# Equus caballus myosin, heavy chain 3, skeletal muscle, embryonic (MYH3)

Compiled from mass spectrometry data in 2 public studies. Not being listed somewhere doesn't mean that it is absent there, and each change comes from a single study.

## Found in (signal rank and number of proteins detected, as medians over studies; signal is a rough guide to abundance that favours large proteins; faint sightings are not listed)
* left ventricle	no. 490 of 4500 (1 study)
* right ventricle	no. 540 of 4600 (1 study)
* right atrium	no. 590 of 4800 (1 study)
* left atrium	no. 1300 of 3800 (2 studies, 470 to 2100)